pip (Proline iminopeptidase) in Pseudomonas putida [Q88D01]

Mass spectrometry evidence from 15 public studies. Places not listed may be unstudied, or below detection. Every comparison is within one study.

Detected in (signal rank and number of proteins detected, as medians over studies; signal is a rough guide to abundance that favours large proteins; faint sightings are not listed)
  cultured cells; #750 of 2000 (14 studies, middle half 690 to 890)

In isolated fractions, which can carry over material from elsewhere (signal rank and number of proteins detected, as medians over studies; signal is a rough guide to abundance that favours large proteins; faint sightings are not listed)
  cultured cells, membranes; #450 of 2400 (1 study)

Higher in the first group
  CRISPRi PP_0813+PP_0814+PP_0815 vs control strain — Pseudomonas putida KT2440 CRISPRi strains engineered for isoprenol production — 1.6× (n=3)

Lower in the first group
  gacA E197K and fabB L77P double mutant vs parental strain, both grown in 100 mM acetate — genome-reduced Pseudomonas putida KT2440 SEM1.4 cells grown on acetate minimal medium — 1.6× (n=4)